== Col18a1 Collagen alpha-1(XVIII) chain, Mus musculus [P39061] (entries 1 to 154 of 309) ==

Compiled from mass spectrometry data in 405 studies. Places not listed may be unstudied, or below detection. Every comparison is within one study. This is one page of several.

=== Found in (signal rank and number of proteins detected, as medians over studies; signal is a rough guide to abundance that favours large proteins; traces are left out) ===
* aortic root [#16 of 2400 (1 study)]
* aorta [#55 of 2800 (6 studies, 36 to 140)]
* thoracic aorta [#83 of 4400 (2 studies, 38 to 130)]
* superior mesenteric artery [#72 of 2400 (1 study)]
* aortic arch [#77 of 1700 (3 studies, 63 to 120)]
* small mesenteric artery [#81 of 1100 (1 study)]
* muscle stem cells [#250 of 6900 (1 study)]
* carotid artery [#73 of 300 (1 study)]
* amniotic fluid [#110 of 530 (1 study)]
* bEnd.3 cells [#360 of 5300 (2 studies, 290 to 430)]
* kidney (Mus musculus with Mouse kidney parvovirus) [#300 of 2100 (1 study)]
* primary myoblasts [#490 of 5000 (2 studies, 480 to 510)]
* cardiac outflow tract [#560 of 6200 (1 study)]
* sciatic nerve [#560 of 5500 (6 studies, 400 to 1000)]
* kidney glomerulus [#740 of 8800 (1 study)]
* cerebral microvessels [#390 of 2300 (1 study)]
* NCU10K cells [#490 of 3600 (1 study)]
* visceral adipose tissue [#720 of 6300 (2 studies, 500 to 940)]
* middle cerebral artery [#300 of 1100 (1 study)]
* urine [#350 of 1300 (2 studies, 48 to 650)]
* somites [#860 of 7500 (1 study)]
* NSC-34 cells [#830 of 6300 (1 study)]
* cornea (Mus musculus with Homo sapiens) [#310 of 830 (1 study)]
* anterior presomitic mesoderm [#960 of 7500 (1 study)]
* abscess interface (Mus musculus with Staphylococcus aureus) [#520 of 2200 (1 study)]
* back skin dermis [#490 of 1900 (1 study)]
* glomeruli [#1100 of 9700 (1 study)]
* subcutaneous adipose tissue [#910 of 6200 (2 studies, 780 to 1000)]
* head [#880 of 5800 (1 study)]
* jejunum [#900 of 5400 (3 studies, 350 to 1400)]
* peripheral nerve [#680 of 2900 (1 study)]
* fetal liver HSPCs [#770 of 3800 (1 study)]
* cortical astrocytes [#1000 of 6500 (1 study)]
* dorsal root ganglion [#1100 of 7900 (3 studies, 900 to 1300)]
* stomach [#1100 of 7700 (3 studies, 1000 to 1300)]
* gonadal adipose tissue [#1000 of 6400 (1 study)]
* kidney [#910 of 4900 (22 studies, middle half 590 to 1100)]
* kidney abscess (Mus musculus with Staphylococcus aureus) [#610 of 2100 (1 study)]
* epididymal white adipose tissue [#920 of 4800 (5 studies, 690 to 2100)]
* proximal colon [#1100 of 5900 (1 study)]
* paw skin [#1200 of 6900 (2 studies, 1100 to 1300)]
* subcutaneous white adipose tissue [#1100 of 6100 (3 studies, 1100 to 1400)]
* ileum [#910 of 3800 (2 studies, 770 to 1100)]
* distal colon [#1100 of 6000 (1 study)]
* tendon [#830 of 3000 (2 studies, 460 to 1200)]
* quadriceps muscle [#990 of 4200 (2 studies, 250 to 1700)]
* mIMCD-3 cells [#1100 of 5100 (2 studies, 820 to 1400)]
* circle of Willis [#1000 of 4000 (1 study)]
* cornea [#500 of 1000 (2 studies, 400 to 600)]
* renal proximal tubule cells [#730 of 2000 (1 study)]
* podocytes [#1200 of 5500 (2 studies, 190 to 2200)]
* posterior presomitic mesoderm [#1400 of 7400 (1 study)]
* embryo [#1200 of 5700 (1 study)]
* pancreatic epithelial cells [#1200 of 5400 (1 study)]
* kidney cortex [#690 of 1700 (2 studies, 540 to 840)]
* blood serum [#530 of 950 (2 studies, 520 to 540)]
* lung [#1300 of 5700 (17 studies, middle half 1000 to 1800)]
* ovary [#1500 of 6900 (2 studies, 1300 to 1600)]
* colon [#1000 of 3300 (12 studies, middle half 820 to 1400)]
* colon (Mus musculus with Citrobacter rodentium) [#1200 of 4700 (1 study)]
* blood plasma [#580 of 1000 (6 studies, 54 to 670)]
* cerebrospinal fluid [#810 of 1900 (3 studies, 220 to 820)]
* skin [#960 of 2600 (4 studies, 890 to 1000)]
* LLC cells [#1400 of 5500 (1 study)]
* lens [#1000 of 3100 (2 studies, 940 to 1100)]
* intestinal crypt (Paneth cell-enriched) [#590 of 1000 (1 study)]
* Purkinje cells [#980 of 2600 (1 study)]
* gastrocnemius muscle [#1100 of 3400 (5 studies, 580 to 2200)]
* intestine [#1500 of 6000 (4 studies, 1200 to 1700)]
* neuroblastoma tumor [#1800 of 8200 (2 studies, 1600 to 2100)]
* right atrium [#1500 of 5500 (2 studies, 610 to 2400)]
* adipose tissue [#1700 of 6500 (1 study)]
* soleus muscle [#1500 of 4900 (4 studies, 880 to 2500)]
* mammary xenograft tumor (Homo sapiens with Mus musculus) [#1900 of 8100 (1 study)]
* forepaw [#1200 of 3500 (1 study)]
* pancreatic cancer cells [#1800 of 7100 (1 study)]
* blood myeloid cells [#1800 of 6000 (1 study)]
* N9 microglia [#1800 of 6300 (1 study)]
* large intestine [#2000 of 7300 (1 study)]
* small intestine [#1800 of 6000 (2 studies, 1700 to 2000)]
* neural progenitor cells [#1600 of 4600 (2 studies, 1500 to 1700)]
* back skin [#1400 of 3600 (1 study)]
* liver [#1700 of 5100 (77 studies, middle half 1300 to 2000)]
* ear dermis [#1100 of 2000 (1 study)]
* cecum [#1600 of 4200 (1 study)]
* muscle-tendon junction [#1400 of 3400 (1 study)]
* neocortex [#1800 of 5100 (1 study)]
* hepatocytes [#2100 of 6600 (3 studies, 1800 to 2400)]
* calvarial osteoblasts [#1800 of 4800 (1 study)]
* left atrium [#1900 of 5300 (2 studies, 1100 to 2700)]
* submandibular gland [#1600 of 3900 (1 study)]
* nucleus pulposus [#1700 of 4300 (1 study)]
* tail tendon [#1300 of 2300 (1 study)]
* embryonic stem cells [#1900 of 5200 (19 studies, middle half 1300 to 2500)]
* thymus [#2400 of 7900 (2 studies, 2100 to 2600)]
* testis [#2200 of 6600 (6 studies, 340 to 2800)]
* AML12 cells [#1700 of 4100 (3 studies, 1700 to 2300)]
* brown adipose tissue [#2000 of 5600 (6 studies, 1800 to 2700)]
* lymph node fibroblastic reticular cells [#1400 of 2800 (1 study)]
* diaphragm [#2100 of 6100 (1 study)]
* spleen [#2400 of 7500 (9 studies, middle half 1500 to 2900)]
* calvaria [#1900 of 4600 (1 study)]
* flexor digitorum brevis muscle [#1100 of 1700 (1 study)]
* cecal submucosal edema [#1300 of 2100 (1 study)]
* reprogrammed hepatocytes [#1800 of 3800 (1 study)]
* heart left ventricle [#2100 of 5100 (2 studies, 960 to 3200)]
* heart [#1900 of 4300 (22 studies, middle half 1700 to 2100)]
* tibialis anterior muscle [#1500 of 2400 (2 studies, 1100 to 1800)]
* glomerulus [#1900 of 4200 (5 studies, 140 to 2600)]
* sublingual gland [#1900 of 3900 (1 study)]
* left ventricle [#2100 of 4800 (5 studies, 1200 to 2800)]
* kidney medullary cells [#2000 of 4200 (1 study)]
* right ventricle [#2100 of 4900 (3 studies, 2000 to 2500)]
* iKras PDAC cells [#2200 of 5100 (1 study)]
* gastruloids [#2200 of 5000 (1 study)]
* lung tumor [#2200 of 5000 (2 studies, 1900 to 2400)]
* cardiomyocytes [#2300 of 5500 (1 study)]
* muscle [#1900 of 3500 (2 studies)]
* retina [#2200 of 4500 (8 studies, middle half 1900 to 2400)]
* pancreas [#2800 of 7400 (2 studies, 2300 to 3300)]
* skeletal muscle [#2000 of 3700 (10 studies, middle half 1700 to 2400)]
* pancreatic ductal adenocarcinoma xenograft (Homo sapiens with Mus musculus) [#1700 of 2800 (1 study)]
* heart infarct border zone [#1800 of 2900 (1 study)]
* neural retina [#2700 of 6200 (2 studies, 2600 to 2800)]
* prostate [#1900 of 3100 (2 studies)]
* gonadal white adipocytes [#3100 of 7600 (1 study)]
* neural stem cells [#2700 of 6000 (2 studies, 900 to 4600)]
* CGR8 cells [#2800 of 6000 (1 study)]
* ML-1 cells [#3100 of 7000 (1 study)]
* cerebellum [#3100 of 6700 (4 studies, 2400 to 3400)]
* kidney tubules [#2900 of 6100 (2 studies, 2800 to 3000)]
* hepatoma cells [#3600 of 8600 (1 study)]
* C2C12 cells [#3300 of 7200 (1 study)]
* embryonic cerebral cortex [#2900 of 5300 (1 study)]
* embryonic fibroblasts [#3200 of 6400 (11 studies, middle half 2000 to 3400)]
* embryo head [#3400 of 7400 (1 study)]
* MH22a cells [#3300 of 6300 (1 study)]
* cortico-hippocampal neurons [#2600 of 3800 (1 study)]
* LM3 cells [#3400 of 5800 (1 study)]
* intestinal epithelial cells [#3900 of 7300 (1 study)]
* hypothalamus [#3800 of 6300 (3 studies, 3600 to 4700)]
* striatum [#4500 of 8800 (1 study)]
* small cell lung cancer cells [#3700 of 5700 (1 study)]
* E0771 cells [#3800 of 6000 (1 study)]
* brain [#4200 of 7200 (12 studies, middle half 3200 to 4700)]
* hippocampus [#4200 of 6800 (5 studies, 3200 to 5700)]
* bone marrow-derived macrophages [#4000 of 6100 (1 study)]
* pancreatic islets [#4700 of 8500 (2 studies, 4700 to 4800)]
* CD4+ T cells [#4500 of 7600 (2 studies, 3500 to 5500)]
* cultured microglia [#4400 of 7000 (1 study)]
* forearm bone [#4300 of 6400 (1 study)]
* pelvis [#4200 of 6100 (1 study)]
* splenic red pulp macrophages [#4300 of 6400 (1 study)]
* thalamus [#5700 of 8800 (1 study)]